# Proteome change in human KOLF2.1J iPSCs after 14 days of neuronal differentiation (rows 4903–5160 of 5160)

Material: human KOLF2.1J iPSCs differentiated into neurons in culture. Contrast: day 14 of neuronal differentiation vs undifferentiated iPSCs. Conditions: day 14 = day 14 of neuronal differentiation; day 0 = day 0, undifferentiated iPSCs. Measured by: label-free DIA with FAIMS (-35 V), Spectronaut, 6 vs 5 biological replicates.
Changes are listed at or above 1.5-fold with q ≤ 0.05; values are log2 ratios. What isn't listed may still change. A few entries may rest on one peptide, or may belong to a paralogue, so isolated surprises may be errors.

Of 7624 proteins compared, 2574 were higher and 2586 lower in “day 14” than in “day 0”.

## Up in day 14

| symbol | log2 fold change | replicates agreeing | q |
| --- | --- | --- | --- |
| H4C1 | +0.7 | 6/6 | 0.0003 |
| USP5 | +0.7 | 6/6 | 4e-08 |
| RASSF2 | +0.7 | 6/6 | 4e-06 |
| ANK1 | +0.7 | 6/6 | 0.0002 |
| TIGAR | +0.7 | 6/6 | 7e-07 |
| EIF2B4 | +0.7 | 6/6 | 5e-08 |
| ACTMAP | +0.7 | 6/6 | 0.04 |
| FLOT2 | +0.7 | 6/6 | 2e-09 |
| WDR41 | +0.7 | 6/6 | 0.0003 |
| GTPBP3 | +0.7 | 6/6 | 0.0003 |
| NDUFS8 | +0.7 | 6/6 | 0.007 |
| ABHD14B | +0.7 | 6/6 | 0.0002 |
| PIGS | +0.7 | 6/6 | 6e-08 |
| ALDH3A2 | +0.7 | 6/6 | 1e-08 |
| ZSCAN18 | +0.7 | 6/6 | 0.004 |
| SIRT3 | +0.7 | 6/6 | 0.001 |
| AIDA | +0.7 | 6/6 | 2e-07 |
| OSGEPL1 | +0.7 | 6/6 | 0.0004 |
| ESYT2 | +0.7 | 6/6 | 3e-08 |
| DEPDC5 | +0.7 | 4/5 | 0.05 |
| TERF2 | +0.7 | 6/6 | 2e-05 |
| NTM | +0.7 | 6/6 | 7e-05 |
| ATP5MK | +0.7 | 6/6 | 0.001 |
| NAV1 | +0.7 | 6/6 | 9e-08 |
| NAV2 | +0.7 | 6/6 | 2e-05 |
| H3-2 | +0.7 | 6/6 | 0.05 |
| MPST | +0.7 | 6/6 | 0.0001 |
| GOPC | +0.7 | 6/6 | 5e-07 |
| WASHC5 | +0.7 | 6/6 | 1e-07 |
| FAM76B | +0.7 | 6/6 | 0.0004 |
| PCYT2 | +0.7 | 6/6 | 6e-08 |
| DLG5 | +0.7 | 6/6 | 6e-06 |
| MDH1 | +0.7 | 6/6 | 2e-08 |
| PNPLA4 | +0.7 | 6/6 | 3e-06 |
| CENPB | +0.7 | 5/6 | 0.02 |
| ENO3 | +0.7 | 6/6 | 0.0006 |
| AP2A1 | +0.7 | 6/6 | 4e-08 |
| COX6B1 | +0.7 | 6/6 | 0.02 |
| DVL3 | +0.7 | 5/6 | 0.04 |
| CRK | +0.7 | 6/6 | 8e-07 |
| DGAT1 | +0.7 | 6/6 | 0.0006 |
| EXOC4 | +0.7 | 6/6 | 2e-08 |
| EFNB1 | +0.7 | 6/6 | 4e-07 |
| BIRC5 | +0.7 | 4/4 | 0.003 |
| PARD6G | +0.7 | 6/6 | 5e-06 |
| FAM219B | +0.7 | 6/6 | 0.04 |
| YJU2B | +0.7 | 6/6 | 0.002 |
| MEX3A | +0.7 | 6/6 | 2e-07 |
| DENR | +0.7 | 6/6 | 0.0005 |
| FOXRED1 | +0.7 | 6/6 | 3e-08 |
| SCAMP3 | +0.7 | 6/6 | 0.003 |
| BLTP1 | +0.7 | 6/6 | 0.02 |
| PKM | +0.7 | 6/6 | 6e-08 |
| DYNC1I2 | +0.7 | 6/6 | 4e-08 |
| DLD | +0.7 | 6/6 | 4e-08 |
| MIF | +0.7 | 6/6 | 0.004 |
| PSMA2 | +0.7 | 6/6 | 0.003 |
| BROX | +0.7 | 6/6 | 0.003 |
| SNX3 | +0.7 | 6/6 | 7e-06 |
| SETMAR | +0.7 | 6/6 | 0.0001 |
| GALK1 | +0.7 | 6/6 | 9e-07 |
| PSMD6 | +0.6 | 6/6 | 0.002 |
| TMED7 | +0.6 | 6/6 | 0.001 |
| NEK1 | +0.6 | 6/6 | 0.0003 |
| TSC22D4 | +0.6 | 6/6 | 0.02 |
| PTBP2 | +0.6 | 6/6 | 7e-07 |
| NEDD8-MDP1 | +0.6 | 6/6 | 0.0001 |
| TBL2 | +0.6 | 6/6 | 9e-08 |
| REEP3 | +0.6 | 6/6 | 0.0001 |
| FUT4 | +0.6 | 6/6 | 0.03 |
| UBE2J1 | +0.6 | 6/6 | 5e-05 |
| PLBD1 | +0.6 | 6/6 | 2e-05 |
| SVBP | +0.6 | 6/6 | 0.001 |
| POGLUT2 | +0.6 | 6/6 | 0.01 |
| RNF122 | +0.6 | 6/6 | 0.02 |
| NDUFAF6 | +0.6 | 6/6 | 0.001 |
| CHID1 | +0.6 | 6/6 | 0.002 |
| SLC35F6 | +0.6 | 6/6 | 0.002 |
| BAIAP2 | +0.6 | 6/6 | 7e-07 |
| MFN2 | +0.6 | 6/6 | 4e-07 |
| RABL6 | +0.6 | 6/6 | 8e-07 |
| TNRC6C | +0.6 | 6/6 | 0.04 |
| ALG5 | +0.6 | 6/6 | 1e-06 |
| CAP1 | +0.6 | 6/6 | 1e-06 |
| ACTC1/ACTA1 | +0.6 | 6/6 | 0.01 |
| BCKDHB | +0.6 | 6/6 | 3e-05 |
| EDEM3 | +0.6 | 6/6 | 2e-05 |
| ANKRD28 | +0.6 | 6/6 | 0.0002 |
| PIP5K1A | +0.6 | 5/6 | 0.03 |
| NRM | +0.6 | 6/6 | 1e-06 |
| CNNM4 | +0.6 | 6/6 | 0.0001 |
| GRK6 | +0.6 | 6/6 | 0.004 |
| RHOC | +0.6 | 6/6 | 6e-05 |
| TMX3 | +0.6 | 6/6 | 2e-07 |
| INO80E | +0.6 | 6/6 | 0.01 |
| NDUFB10 | +0.6 | 6/6 | 1e-06 |
| ARF6 | +0.6 | 6/6 | 0.0006 |
| VKORC1 | +0.6 | 6/6 | 6e-08 |
| PGK1 | +0.6 | 6/6 | 2e-09 |
| GMPR2 | +0.6 | 6/6 | 3e-07 |
| LRRFIP2 | +0.6 | 6/6 | 3e-05 |
| RRAGC/RRAGD | +0.6 | 6/6 | 1e-05 |
| EPDR1 | +0.6 | 6/6 | 1e-05 |
| COPS6 | +0.6 | 6/6 | 0.0001 |
| GALT | +0.6 | 6/6 | 0.0008 |
| RAB40C | +0.6 | 6/6 | 0.004 |
| IGSF8 | +0.6 | 6/6 | 7e-06 |
| OGT | +0.6 | 6/6 | 3e-09 |
| GYS1 | +0.6 | 6/6 | 2e-06 |
| CUL3 | +0.6 | 6/6 | 4e-08 |
| ARHGEF7 | +0.6 | 6/6 | 1e-07 |
| NGLY1 | +0.6 | 6/6 | 1e-06 |
| CTSA | +0.6 | 5/6 | 0.003 |
| NHLRC2 | +0.6 | 6/6 | 9e-08 |
| HS1BP3 | +0.6 | 6/6 | 0.0003 |
| VPS51 | +0.6 | 6/6 | 1e-05 |
| FNTA | +0.6 | 6/6 | 2e-05 |
| HADHA | +0.6 | 6/6 | 4e-07 |
| WFIKKN1 | +0.6 | 6/6 | 0.01 |
| RALGAPA2 | +0.6 | 6/6 | 0.03 |
| NISCH | +0.6 | 6/6 | 0.0001 |
| MKRN1 | +0.6 | 6/6 | 0.0006 |
| PPP2CA | +0.6 | 6/6 | 2e-06 |
| ADAM11 | +0.6 | 6/6 | 2e-05 |
| BNIP1 | +0.6 | 6/6 | 2e-06 |
| MYL12B/MYL12A | +0.6 | 6/6 | 0.006 |
| DUSP12 | +0.6 | 6/6 | 3e-07 |
| ELMO1 | +0.6 | 6/6 | 7e-05 |
| MCTS1 | +0.6 | 6/6 | 3e-06 |
| VPS45 | +0.6 | 6/6 | 5e-05 |
| LPCAT4 | +0.6 | 6/6 | 3e-06 |
| BAX | +0.6 | 6/6 | 0.001 |
| AP4B1 | +0.6 | 6/6 | 0.003 |
| STK4 | +0.6 | 6/6 | 0.001 |
| EXOC6 | +0.6 | 6/6 | 0.0001 |
| EFR3B | +0.6 | 6/6 | 0.002 |
| WDTC1 | +0.6 | 6/6 | 0.002 |
| PRDX3 | +0.6 | 6/6 | 3e-05 |
| KIF20B | +0.6 | 6/6 | 0.02 |
| TSPYL1 | +0.6 | 6/6 | 0.02 |
| SDHA | +0.6 | 6/6 | 2e-07 |
| FAF2 | +0.6 | 6/6 | 5e-08 |
| EIF4G3 | +0.6 | 6/6 | 8e-07 |

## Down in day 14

| gene name | log2 fold change | replicates agreeing | q |
| --- | --- | --- | --- |
| IARS1 | -0.6 | 6/6 | 2e-08 |
| RPUSD3 | -0.6 | 6/6 | 2e-05 |
| PTK2 | -0.6 | 6/6 | 3e-06 |
| SOWAHC | -0.6 | 6/6 | 0.0006 |
| RCCD1 | -0.6 | 6/6 | 0.001 |
| LZTFL1 | -0.6 | 5/6 | 0.01 |
| MRPS27 | -0.6 | 6/6 | 3e-06 |
| RANBP3 | -0.6 | 6/6 | 2e-08 |
| SELENON | -0.6 | 6/6 | 3e-06 |
| TKT | -0.6 | 6/6 | 7e-07 |
| SEC23IP | -0.6 | 6/6 | 3e-05 |
| RBM3 | -0.6 | 6/6 | 0.04 |
| NUP58 | -0.6 | 6/6 | 0.01 |
| POLR2I | -0.6 | 6/6 | 0.006 |
| SCAF4 | -0.6 | 6/6 | 7e-08 |
| PIP4K2C | -0.6 | 6/6 | 5e-05 |
| WDR77 | -0.6 | 6/6 | 1e-09 |
| FBXO46 | -0.6 | 3/3 | 0.02 |
| HDAC1 | -0.6 | 6/6 | 0.0003 |
| SRCAP | -0.6 | 6/6 | 8e-05 |
| U2SURP | -0.6 | 6/6 | 1e-07 |
| ANXA7 | -0.6 | 6/6 | 0.0001 |
| POLQ | -0.6 | 4/4 | 0.04 |
| PARP4 | -0.6 | 5/6 | 0.03 |
| ABCC5 | -0.6 | 6/6 | 0.0005 |
| GPT2 | -0.6 | 6/6 | 3e-07 |
| MRPL57 | -0.6 | 6/6 | 0.0005 |
| ZNF384 | -0.6 | 6/6 | 7e-05 |
| ZNF8 | -0.6 | 6/6 | 0.004 |
| FKBP8 | -0.6 | 6/6 | 7e-07 |
| EFHD2 | -0.6 | 6/6 | 7e-06 |
| ZC3H13 | -0.6 | 6/6 | 3e-07 |
| POLR3F | -0.6 | 6/6 | 0.0001 |
| NAA30 | -0.6 | 6/6 | 6e-06 |
| PSMA5 | -0.6 | 6/6 | 0.01 |
| LUC7L3 | -0.6 | 6/6 | 6e-08 |
| KPNB1 | -0.6 | 6/6 | 4e-06 |
| MTAP | -0.6 | 6/6 | 0.003 |
| PHF6 | -0.6 | 6/6 | 2e-07 |
| UFL1 | -0.6 | 6/6 | 1e-07 |
| PLRG1 | -0.6 | 6/6 | 9e-06 |
| NUP155 | -0.6 | 6/6 | 6e-07 |
| POLR2E | -0.6 | 6/6 | 0.002 |
| SMG6 | -0.6 | 6/6 | 2e-06 |
| PPP4C | -0.6 | 6/6 | 2e-07 |
| ATM | -0.6 | 6/6 | 3e-05 |
| MTF2 | -0.6 | 6/6 | 0.0003 |
| ZBTB11 | -0.6 | 2/2 | 0.04 |
| ARCN1 | -0.6 | 6/6 | 6e-08 |
| INO80 | -0.6 | 6/6 | 0.009 |
| KIAA1958 | -0.6 | 5/5 | 0.003 |
| TRIM4 | -0.6 | 6/6 | 0.001 |
| APRT | -0.6 | 6/6 | 8e-05 |
| TSN | -0.6 | 6/6 | 1e-05 |
| SMU1 | -0.6 | 6/6 | 4e-07 |
| NEU1 | -0.6 | 6/6 | 9e-05 |
| PANK3 | -0.6 | 5/5 | 0.003 |
| SAC3D1 | -0.6 | 6/6 | 0.003 |
| URI1 | -0.6 | 6/6 | 0.02 |
| CYFIP1 | -0.6 | 6/6 | 9e-05 |
| MIA3 | -0.6 | 6/6 | 1e-06 |
| TRIM33 | -0.6 | 6/6 | 7e-05 |
| UBXN7 | -0.6 | 6/6 | 1e-06 |
| COA7 | -0.6 | 6/6 | 0.004 |
| MRPL27 | -0.6 | 6/6 | 0.04 |
| PLXND1 | -0.6 | 3/3 | 0.02 |
| PPP6R1 | -0.6 | 6/6 | 1e-05 |
| DDX5 | -0.6 | 6/6 | 8e-08 |
| GSPT1 | -0.6 | 6/6 | 0.002 |
| ACLY | -0.6 | 6/6 | 2e-08 |
| CHTOP | -0.6 | 6/6 | 0.0007 |
| C5orf22 | -0.6 | 6/6 | 6e-05 |
| HIRA | -0.6 | 6/6 | 6e-05 |
| USP8 | -0.6 | 6/6 | 1e-06 |
| TBC1D22A | -0.6 | 6/6 | 4e-05 |
| SMAD4 | -0.6 | 6/6 | 6e-08 |
| EMD | -0.6 | 6/6 | 5e-05 |
| MEAF6 | -0.6 | 6/6 | 9e-06 |
| PHLDB1 | -0.6 | 6/6 | 4e-05 |
| CTH | -0.6 | 6/6 | 1e-06 |
| FTSJ3 | -0.6 | 6/6 | 0.0002 |
| CCDC97 | -0.6 | 6/6 | 0.009 |
| TAF5 | -0.6 | 4/4 | 0.02 |
| SENP3 | -0.6 | 6/6 | 6e-05 |
| PSMD5 | -0.6 | 6/6 | 3e-06 |
| FERMT2 | -0.6 | 6/6 | 1e-07 |
| ZNF521 | -0.6 | 6/6 | 0.001 |
| PRDM10 | -0.6 | 6/6 | 0.0002 |
| CHSY1 | -0.6 | 5/6 | 0.01 |
| MTA2 | -0.6 | 6/6 | 8e-08 |
| ANKRD27 | -0.6 | 6/6 | 0.005 |
| EIF3J | -0.6 | 6/6 | 0.003 |
| RBMS1 | -0.6 | 6/6 | 5e-06 |
| CDYL | -0.6 | 6/6 | 0.003 |
| ZUP1 | -0.6 | 6/6 | 0.001 |
| ENO1 | -0.6 | 6/6 | 7e-08 |
| USP48 | -0.6 | 6/6 | 3e-05 |
| HNRNPDL | -0.6 | 6/6 | 0.004 |
| CNOT10 | -0.6 | 6/6 | 0.0008 |
| DDX6 | -0.6 | 5/6 | 0.02 |
| USP19 | -0.6 | 6/6 | 1e-05 |
| G3BP2 | -0.6 | 6/6 | 0.0005 |
| PAPSS1 | -0.6 | 6/6 | 4e-07 |
| UBE2K | -0.6 | 6/6 | 2e-06 |
| DCPS | -0.6 | 6/6 | 0.001 |
| RBM39 | -0.6 | 6/6 | 3e-08 |
| CTNNBL1 | -0.6 | 6/6 | 3e-07 |
| PLEC | -0.6 | 6/6 | 9e-06 |
| DFFA | -0.6 | 6/6 | 9e-06 |
| ARMCX5 | -0.6 | 5/6 | 0.04 |
| EEF1AKMT2 | -0.6 | 6/6 | 0.0006 |
| ISYNA1 | -0.6 | 6/6 | 1e-06 |
| ADAR | -0.6 | 6/6 | 8e-08 |
| NUDC | -0.6 | 6/6 | 1e-05 |
| RTN4IP1 | -0.6 | 6/6 | 4e-06 |